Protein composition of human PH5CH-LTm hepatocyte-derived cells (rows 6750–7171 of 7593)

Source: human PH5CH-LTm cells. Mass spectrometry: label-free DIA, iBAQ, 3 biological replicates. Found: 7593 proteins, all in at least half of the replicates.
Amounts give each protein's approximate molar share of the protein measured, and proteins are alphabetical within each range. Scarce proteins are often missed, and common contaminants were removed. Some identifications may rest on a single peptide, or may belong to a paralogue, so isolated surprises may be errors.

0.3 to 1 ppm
- ABL1 – Tyrosine-protein kinase ABL1
- ACE – Angiotensin-converting enzyme
- ADAMTS1 – A disintegrin and metalloproteinase with thrombospondin motifs 1
- ADAMTSL4 – ADAMTS-like protein 4
- ADAT2 – tRNA-specific adenosine deaminase 2
- ADGRG6 – Adhesion G-protein coupled receptor G6
- AGO3 – Protein argonaute-3
- AHDC1 – Transcription factor Gibbin
- ALG13 – UDP-N-acetylglucosamine transferase subunit ALG13
- ALG14 – UDP-N-acetylglucosamine transferase subunit ALG14
- AMBRA1 – Activating molecule in BECN1-regulated autophagy protein 1
- ANK2 – Ankyrin-2
- ANKIB1 – Ankyrin repeat and IBR domain-containing protein 1
- ANXA8L1 – Annexin A8-like protein 1
- AP4B1 – AP-4 complex subunit beta-1
- AP5B1 – AP-5 complex subunit beta-1
- AP5S1 – AP-5 complex subunit sigma-1
- ARFGEF3 – Brefeldin A-inhibited guanine nucleotide-exchange protein 3
- ARHGAP21 – Rho GTPase-activating protein 21
- ARHGAP45 – Rho GTPase-activating protein 45
- ARHGEF17 – Rho guanine nucleotide exchange factor 17
- ARHGEF26 – Rho guanine nucleotide exchange factor 26
- ARHGEF35 – Rho guanine nucleotide exchange factor 35
- ARMC5 – Armadillo repeat-containing protein 5
- ARSA – Arylsulfatase A
- ARVCF – Splicing regulator ARVCF
- ASNSD1 – Asparagine synthetase domain-containing protein 1
- ASPHD1 – Aspartate beta-hydroxylase domain-containing protein 1
- ASXL2 – Putative Polycomb group protein ASXL2
- ATP2B2 – Plasma membrane calcium-transporting ATPase 2
- BACH1 – Transcription regulator protein BACH1
- BCL3 – B-cell lymphoma 3 protein
- BLTP3A – Bridge-like lipid transfer protein family member 3A
- BLTP3B – Bridge-like lipid transfer protein family member 3B
- BRD9 – Bromodomain-containing protein 9
- BRF1 – Transcription factor IIIB 90 kDa subunit
- BRIP1 – Fanconi anemia group J protein
- BRPF1 – Peregrin
- C15orf39 – Uncharacterized protein C15orf39
- C3orf38 – Uncharacterized protein C3orf38
- CABIN1 – Calcineurin-binding protein cabin-1
- CAMSAP3 – Calmodulin-regulated spectrin-associated protein 3
- CBLB – E3 ubiquitin-protein ligase CBL-B
- CCDC14 – Coiled-coil domain-containing protein 14
- CCDC174 – Coiled-coil domain-containing protein 174
- CCDC71L – Coiled-coil domain-containing protein 71L
- CD274 – Programmed cell death 1 ligand 1
- CD70 – CD70 antigen
- CDK18 – Cyclin-dependent kinase 18
- CEP350 – Centrosome-associated protein 350
- CFAP47 – Cilia- and flagella-associated protein 47
- CHKB – Choline/ethanolamine kinase
- CHTF8 – Chromosome transmission fidelity protein 8 homolog
- CLK3 – Dual specificity protein kinase CLK3
- CLN3 – Battenin
- CLSTN1 – Calsyntenin-1
- CLUAP1 – Clusterin-associated protein 1
- COA1 – Cytochrome c oxidase assembly factor 1 homolog
- COL10A1 – Collagen alpha-1(X) chain
- CPEB4 – Cytoplasmic polyadenylation element-binding protein 4
- CREB3L1 – Cyclic AMP-responsive element-binding protein 3-like protein 1
- CROCC – Rootletin
- CRYBG3 – Very large A-kinase anchor protein
- CTSV – Cathepsin L2
- CYGB – Cytoglobin
- CYP2C8 – Cytochrome P450 2C8
- CYP4V2 – Cytochrome P450 4V2
- DAB2IP – Disabled homolog 2-interacting protein
- DCAF10 – DDB1- and CUL4-associated factor 10
- DCAF15 – DDB1- and CUL4-associated factor 15
- DCP2 – m7GpppN-mRNA hydrolase
- DCUN1D3 – DCN1-like protein 3
- DENND3 – DENN domain-containing protein 3
- DENND5A – DENN domain-containing protein 5A
- DENND6A – Protein DENND6A
- DEPDC1B – DEP domain-containing protein 1B
- DES – Desmin
- DKK1 – Dickkopf-related protein 1
- DMXL1 – DmX-like protein 1
- DMXL2 – DmX-like protein 2
- DNAJC25 – DnaJ homolog subfamily C member 25
- DNM3 – Dynamin-3
- DOCK11 – Dedicator of cytokinesis protein 11
- DOCK6 – Dedicator of cytokinesis protein 6
- DPP7 – Dipeptidyl peptidase 2
- DPP8 – Dipeptidyl peptidase 8
- DTD2 – D-aminoacyl-tRNA deacylase 2
- DYRK1A – Dual specificity tyrosine-phosphorylation-regulated kinase 1A
- ELK1 – ETS domain-containing protein Elk-1
- ERRFI1 – ERBB receptor feedback inhibitor 1
- EVI5 – Ecotropic viral integration site 5 protein homolog
- EVL – Ena/VASP-like protein
- F10 – Coagulation factor X
- FAAP100 – Fanconi anemia core complex-associated protein 100
- FADS3 – Fatty acid desaturase 3
- FAM171A2 – Protein FAM171A2
- FAM193A – Protein FAM193A
- FAM76A – Protein FAM76A
- FANCG – Fanconi anemia group G protein
- FARP2 – FERM, ARHGEF and pleckstrin domain-containing protein 2
- FASTKD1 – FAST kinase domain-containing protein 1, mitochondrial
- FBXL22 – F-box and leucine-rich protein 22
- FBXO9 – F-box only protein 9
- FCHSD2 – F-BAR and double SH3 domains protein 2
- FGFR1OP2 – FGFR1 oncogene partner 2
- FKBPL – FK506-binding protein-like
- FOXO3 – Forkhead box protein O3
- FRAS1 – Extracellular matrix organizing protein FRAS1
- GALNT4 – Polypeptide N-acetylgalactosaminyltransferase 4
- GCAT – 2-amino-3-ketobutyrate coenzyme A ligase, mitochondrial
- GCNT4 – Beta-1,3-galactosyl-O-glycosyl-glycoprotein beta-1,6-N-acetylglucosaminyltransferase 4
- GJC1 – Gap junction gamma-1 protein
- GMEB1 – Glucocorticoid modulatory element-binding protein 1
- GON4L – GON-4-like protein
- GPBP1L1 – Vasculin-like protein 1
- GPCPD1 – Glycerophosphocholine phosphodiesterase GPCPD1
- GPN2 – GPN-loop GTPase 2
- GRK6 – G protein-coupled receptor kinase 6
- GZF1 – GDNF-inducible zinc finger protein 1
- HASPIN – Serine/threonine-protein kinase haspin
- HEG1 – Protein HEG homolog 1
- HERC1 – Probable E3 ubiquitin-protein ligase HERC1
- HGF – Hepatocyte growth factor
- HID1 – Protein HID1
- HLA-H – Putative HLA class I histocompatibility antigen, alpha chain H
- ICA1 – Islet cell autoantigen 1
- IFT172 – Intraflagellar transport protein 172 homolog
- IGSF3 – Immunoglobulin superfamily member 3
- IPPK – Inositol-pentakisphosphate 2-kinase
- ITGB3 – Integrin beta-3
- ITPRIPL2 – Inositol 1,4,5-trisphosphate receptor-interacting protein-like 2
- JMJD1C – Probable JmjC domain-containing histone demethylation protein 2C
- KANSL3 – KAT8 regulatory NSL complex subunit 3
- KATNAL2 – Katanin p60 ATPase-containing subunit A-like 2
- KAZN – Kazrin
- KCTD2 – BTB/POZ domain-containing protein KCTD2
- KDM6A – Lysine-specific demethylase 6A
- KHNYN – Protein KHNYN
- KIAA0319L – Dyslexia-associated protein KIAA0319-like protein
- KIAA1217 – Sickle tail protein homolog
- KIAA1671 – Uncharacterized protein KIAA1671
- KIF18A – Kinesin-like protein KIF18A
- KIF7 – Kinesin-like protein KIF7
- KLHDC2 – Kelch domain-containing protein 2
- KLHDC3 – Kelch domain-containing protein 3
- KLHL21 – Kelch-like protein 21
- KPTN – KICSTOR complex protein kaptin
- L3MBTL2 – Lethal(3)malignant brain tumor-like protein 2
- LAMA1 – Laminin subunit alpha-1
- LAMA5 – Laminin subunit alpha-5
- LAMB2 – Laminin subunit beta-2
- LARP6 – La-related protein 6
- LDOC1 – Protein LDOC1
- LENG8 – Leukocyte receptor cluster member 8
- LGR4 – Leucine-rich repeat-containing G-protein coupled receptor 4
- LMF1 – Lipase maturation factor 1
- LOXL1 – Lysyl oxidase homolog 1
- LRIG1 – Leucine-rich repeats and immunoglobulin-like domains protein 1
- LRP10 – Low-density lipoprotein receptor-related protein 10
- LRP5 – Low-density lipoprotein receptor-related protein 5
- MAGED4 – Melanoma-associated antigen D4
- MAGI1 – Membrane-associated guanylate kinase, WW and PDZ domain-containing protein 1
- MAML1 – Mastermind-like protein 1
- MAP4K2 – Mitogen-activated protein kinase kinase kinase kinase 2
- MAPDA – N6-Methyl-AMP deaminase
- MATN2 – Matrilin-2
- MBD4 – Methyl-CpG-binding domain protein 4
- MBP – Myelin basic protein
- MCUB – Calcium uniporter regulatory subunit MCUb, mitochondrial
- MCUR1 – Mitochondrial calcium uniporter regulator 1
- MEIS1 – Homeobox protein Meis1
- METTL6 – tRNA N(3)-cytidine methyltransferase METTL6
- MEX3C – RNA-binding E3 ubiquitin-protein ligase MEX3C
- MFSD9 – Major facilitator superfamily domain-containing protein 9
- MGARP – Protein MGARP
- MMP15 – Matrix metalloproteinase-15
- MNT – Max-binding protein MNT
- MROH1 – Maestro heat-like repeat-containing protein family member 1
- MTMR3 – Phosphatidylinositol-3,5-bisphosphate 3-phosphatase MTMR3
- MTRF1L – Peptide chain release factor 1-like, mitochondrial
- MTUS1 – Microtubule-associated tumor suppressor 1
- MYO5C – Unconventional myosin-Vc
- MYPN – Myopalladin
- NACC2 – Nucleus accumbens-associated protein 2
- NAV3 – Neuron navigator 3
- NCAM1 – Neural cell adhesion molecule 1
- NCKAP1L – Nck-associated protein 1-like
- NCOA6 – Nuclear receptor coactivator 6
- NEBL – Nebulette
- NECTIN3 – Nectin-3
- NEK3 – Serine/threonine-protein kinase Nek3
- NFE2L2 – Nuclear factor erythroid 2-related factor 2
- NFX1 – Transcriptional repressor NF-X1
- NOMO1 – BOS complex subunit NOMO1
- NOSTRIN – Nostrin
- NR2C1 – Nuclear receptor subfamily 2 group C member 1
- NRK – Nik-related protein kinase
- NTAQ1 – Protein N-terminal glutamine amidohydrolase
- NUS1 – Dehydrodolichyl diphosphate synthase complex subunit NUS1
- OAS1 – 2'-5'-oligoadenylate synthase 1
- ODF2 – Outer dense fiber protein 2
- OGFOD3 – 2-oxoglutarate and iron-dependent oxygenase domain-containing protein 3
- OGFRL1 – Opioid growth factor receptor-like protein 1
- OSBPL5 – Oxysterol-binding protein-related protein 5
- PASK – PAS domain-containing serine/threonine-protein kinase
- PBX1 – Pre-B-cell leukemia transcription factor 1
- PCDHGC3 – Protocadherin gamma-C3
- PCNT – Pericentrin
- PDP2 – [Pyruvate dehydrogenase [acetyl-transferring]]-phosphatase 2, mitochondrial
- PEAR1 – Platelet endothelial aggregation receptor 1
- PEX7 – Peroxisomal targeting signal 2 receptor
- PHACTR2 – Phosphatase and actin regulator 2
- PHF19 – PHD finger protein 19
- PIAS1 – E3 SUMO-protein ligase PIAS1
- PIAS3 – E3 SUMO-protein ligase PIAS3
- PIEZO1 – Piezo-type mechanosensitive ion channel component 1
- PKNOX1 – Homeobox protein PKNOX1
- PLA1A – Phospholipase A1 member A
- PLD1 – Phospholipase D1
- PLEK2 – Pleckstrin-2
- PLPP6 – Polyisoprenoid diphosphate/phosphate phosphohydrolase PLPP6
- PLXNA2 – Plexin-A2
- PLXNA4 – Plexin-A4
- PNPLA8 – Calcium-independent phospholipase A2-gamma
- POC5 – Centrosomal protein POC5
- PPP1R13B – Apoptosis-stimulating of p53 protein 1
- PRAG1 – Inactive tyrosine-protein kinase PRAG1
- PRELID3B – PRELI domain containing protein 3B
- PREX2 – Phosphatidylinositol 3,4,5-trisphosphate-dependent Rac exchanger 2 protein
- PRKAR2B – cAMP-dependent protein kinase type II-beta regulatory subunit
- PRMT9 – Protein arginine N-methyltransferase 9
- PRR12 – Proline-rich protein 12
- PRR36 – Proline-rich protein 36
- PSTPIP2 – Proline-serine-threonine phosphatase-interacting protein 2
- PTPN13 – Tyrosine-protein phosphatase non-receptor type 13
- PTPRK – Receptor-type tyrosine-protein phosphatase kappa
- PUSL1 – tRNA pseudouridine synthase-like 1
- R3HCC1L – Coiled-coil domain-containing protein R3HCC1L
- RAB3A – Ras-related protein Rab-3A
- RAD54L2 – Helicase ARIP4
- RAPGEF2 – Rap guanine nucleotide exchange factor 2
- RBM23 – Probable RNA-binding protein 23
- RFX8 – DNA-binding protein RFX8
- RFXANK – DNA-binding protein RFXANK
- RHOF – Rho-related GTP-binding protein RhoF
- RIN2 – Ras and Rab interactor 2
- RLIM – E3 ubiquitin-protein ligase RLIM
- RNF123 – E3 ubiquitin-protein ligase RNF123
- RNF138 – E3 ubiquitin-protein ligase RNF138
- RNF6 – E3 ubiquitin-protein ligase RNF6
- RNPC3 – RNA-binding region-containing protein 3
- SAMD4B – Protein Smaug homolog 2
- SCOC – Short coiled-coil protein
- SDHAF1 – Succinate dehydrogenase assembly factor 1, mitochondrial
- SECISBP2 – Selenocysteine insertion sequence-binding protein 2
- SENP6 – Sentrin-specific protease 6
- SGK3 – Serine/threonine-protein kinase Sgk3
- SGO2 – Shugoshin 2
- SHROOM2 – Protein Shroom2
- SLC23A2 – Solute carrier family 23 member 2
- SLC25A44 – Solute carrier family 25 member 44
- SLC26A6 – Solute carrier family 26 member 6
- SLC30A6 – Zinc transporter 6
- SLC41A3 – Solute carrier family 41 member 3
- SLC6A8 – Sodium- and chloride-dependent creatine transporter 1
- SMPD1 – Sphingomyelin phosphodiesterase
- SNX14 – Sorting nexin-14
- SNX30 – Sorting nexin-30
- SP110 – Sp110 nuclear body protein
- SP2 – Transcription factor Sp2
- SPON1 – Spondin-1
- SPPL2A – Signal peptide peptidase-like 2A
- SRF – Serum response factor
- SSBP4 – Single-stranded DNA-binding protein 4
- ST7 – Suppressor of tumorigenicity 7 protein
- STMN3 – Stathmin-3
- STX1A – Syntaxin-1A
- TASP1 – Threonine aspartase 1
- TEAD4 – Transcriptional enhancer factor TEF-3
- TECPR2 – Tectonin beta-propeller repeat-containing protein 2
- TEPSIN – AP-4 complex accessory subunit Tepsin
- TFPI2 – Tissue factor pathway inhibitor 2
- TGFBR1 – TGF-beta receptor type-1
- THAP4 – Peroxynitrite isomerase THAP4
- TKTL2 – Transketolase-like protein 2
- TMEM40 – Transmembrane protein 40
- TNFAIP8 – Tumor necrosis factor alpha-induced protein 8
- TNFRSF21 – Tumor necrosis factor receptor superfamily member 21
- TNIK – TRAF2 and NCK-interacting protein kinase
- TNRC6A – Trinucleotide repeat-containing gene 6A protein
- TNRC6C – Trinucleotide repeat-containing gene 6C protein
- TNS2 – Tensin-2
- TOX2 – TOX high mobility group box family member 2
- TPD52L1 – Tumor protein D53
- TRAF3 – TNF receptor-associated factor 3
- TRAPPC9 – Trafficking protein particle complex subunit 9
- TRDN – Triadin
- TRIM23 – E3 ubiquitin-protein ligase TRIM23
- TRIM4 – E3 ubiquitin-protein ligase TRIM4
- TSC1 – Hamartin
- TSTD1 – Thiosulfate:glutathione sulfurtransferase
- TTC14 – Tetratricopeptide repeat protein 14
- TTC39C – Tetratricopeptide repeat protein 39C
- TUBGCP5 – Gamma-tubulin complex component 5
- TXNDC11 – Thioredoxin domain-containing protein 11
- TYW3 – tRNA wybutosine-synthesizing protein 3 homolog
- UBXN2B – UBX domain-containing protein 2B
- UBXN8 – UBX domain-containing protein 8
- USP33 – Ubiquitin carboxyl-terminal hydrolase 33
- VCAN – Versican core protein
- WDR19 – WD repeat-containing protein 19
- WDR20 – WD repeat-containing protein 20
- WDR47 – WD repeat-containing protein 47
- WWC2 – Protein WWC2
- XYLB – Xylulose kinase
- XYLT2 – Xylosyltransferase 2
- ZBTB1 – Zinc finger and BTB domain-containing protein 1
- ZBTB11 – Zinc finger and BTB domain-containing protein 11
- ZDHHC3 – Palmitoyltransferase ZDHHC3
- ZDHHC6 – Palmitoyltransferase ZDHHC6
- ZKSCAN8 – Zinc finger protein with KRAB and SCAN domains 8
- ZNF169 – Zinc finger protein 169
- ZNF219 – Zinc finger protein 219
- ZNF516 – Zinc finger protein 516
- ZNF580 – Zinc finger protein 580
- ZNF639 – Zinc finger protein 639
- ZNF644 – Zinc finger protein 644
- ZNF696 – Zinc finger protein 696

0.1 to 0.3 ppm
- ABCC3 – ATP-binding cassette sub-family C member 3
- ACVR1 – Activin receptor type-1
- ADCY9 – Adenylate cyclase type 9
- ANKS3 – Ankyrin repeat and SAM domain-containing protein 3
- APC – Adenomatous polyposis coli protein
- APOL1 – Apolipoprotein L1
- ARHGAP39 – Rho GTPase-activating protein 39
- ASAP2 – Arf-GAP with SH3 domain, ANK repeat and PH domain-containing protein 2
- ASAP3 – Arf-GAP with SH3 domain, ANK repeat and PH domain-containing protein 3
- ASH1L – Histone-lysine N-methyltransferase ASH1L
- ASXL1 – Polycomb group protein ASXL1
- ATG14 – Beclin 1-associated autophagy-related key regulator
- C2CD2L – Phospholipid transfer protein C2CD2L
- CARD11 – Caspase recruitment domain-containing protein 11
- CCHCR1 – Coiled-coil alpha-helical rod protein 1
- CDK14 – Cyclin-dependent kinase 14
- CDR2 – Cerebellar degeneration-related protein 2
- CLCN3 – H(+)/Cl(-) exchange transporter 3
- CLMP – CXADR-like membrane protein
- CPN2 – Carboxypeptidase N subunit 2
- CSNK1G2 – Casein kinase I isoform gamma-2
- D2HGDH – D-2-hydroxyglutarate dehydrogenase, mitochondrial
- DENND5B – DENN domain-containing protein 5B
- DHX32 – Putative pre-mRNA-splicing factor ATP-dependent RNA helicase DHX32
- DOCK4 – Dedicator of cytokinesis protein 4
- DOP1B – Protein DOP1B
- DPH3 – Diphthamide biosynthesis protein 3
- DUS1L – tRNA-dihydrouridine(16/17) synthase [NAD(P)(+)]-like
- ECM1 – Extracellular matrix protein 1
- EIF2AK1 – Eukaryotic translation initiation factor 2-alpha kinase 1
- EIF2AK3 – Eukaryotic translation initiation factor 2-alpha kinase 3
- ENGASE – Cytosolic endo-beta-N-acetylglucosaminidase
- FAS – Tumor necrosis factor receptor superfamily member 6
- FBXW8 – F-box/WD repeat-containing protein 8
- FER – Tyrosine-protein kinase Fer
- FHIP1B – FHF complex subunit HOOK-interacting protein 1B
- GARRE1 – Granule associated Rac and RHOG effector protein 1
- GBA2 – Non-lysosomal glucosylceramidase
- GORAB – RAB6-interacting golgin
- GPRIN1 – G protein-regulated inducer of neurite outgrowth 1
- GPRIN3 – G protein-regulated inducer of neurite outgrowth 3
- GTF3A – Transcription factor IIIA
- HEXIM2 – Protein HEXIM2
- HVCN1 – Voltage-gated hydrogen channel 1
- IBTK – Inhibitor of Bruton tyrosine kinase
- IFNGR1 – Interferon gamma receptor 1
- IFT122 – Intraflagellar transport protein 122 homolog
- ITPR2 – Inositol 1,4,5-trisphosphate-gated calcium channel ITPR2
- KDM4B – Lysine-specific demethylase 4B
- KMT2D – Histone-lysine N-methyltransferase 2D
- LIN54 – Protein lin-54 homolog
- LMBRD1 – Lysosomal cobalamin transport escort protein LMBD1
- MAPK6 – Mitogen-activated protein kinase 6
- MARCHF6 – E3 ubiquitin-protein ligase MARCHF6
- METTL18 – Histidine protein methyltransferase 1 homolog
- MIER2 – Mesoderm induction early response protein 2
- MSRB2 – Methionine-R-sulfoxide reductase B2, mitochondrial
- MUC19 – Mucin-19
- MVB12B – Multivesicular body subunit 12B
- MYT1L – Myelin transcription factor 1-like protein
- NHSL1 – NHS-like protein 1
- NPHP4 – Nephrocystin-4
- OPHN1 – Oligophrenin-1
- PHKA1 – Phosphorylase b kinase regulatory subunit alpha, skeletal muscle isoform
- PLCD1 – 1-phosphatidylinositol 4,5-bisphosphate phosphodiesterase delta-1
- RBM41 – RNA-binding protein 41
- RGP1 – RAB6A-GEF complex partner protein 2
- RGS3 – Regulator of G-protein signaling 3
- SHQ1 – Protein SHQ1 homolog
- SLX4IP – Protein SLX4IP
- SNED1 – Sushi, nidogen and EGF-like domain-containing protein 1
- SORCS3 – VPS10 domain-containing receptor SorCS3
- SOX6 – Transcription factor SOX-6
- SPHK2 – Sphingosine kinase 2
- SPRY2 – Protein sprouty homolog 2
- STX2 – Syntaxin-2
- SYNE3 – Nesprin-3
- TAB3 – TGF-beta-activated kinase 1 and MAP3K7-binding protein 3
- TANC2 – Protein TANC2
- TBX3 – T-box transcription factor TBX3
- TIMP2 – Metalloproteinase inhibitor 2
- TMEM120A – Transmembrane protein 120A
- TOPORS – E3 ubiquitin-protein ligase Topors
- TRAF1 – TNF receptor-associated factor 1
- TXNDC15 – Thioredoxin domain-containing protein 15
- UBA7 – Ubiquitin-like modifier-activating enzyme 7
- VLDLR – Very low-density lipoprotein receptor
- VPS54 – Vacuolar protein sorting-associated protein 54
- VPS8 – Vacuolar protein sorting-associated protein 8 homolog
- WDR41 – WD repeat-containing protein 41
- ZNF724 – Zinc finger protein 724
- ZNF770 – Zinc finger protein 770
- ZNF813 – Zinc finger protein 813
- ZNG1B – Zinc-regulated GTPase metalloprotein activator 1B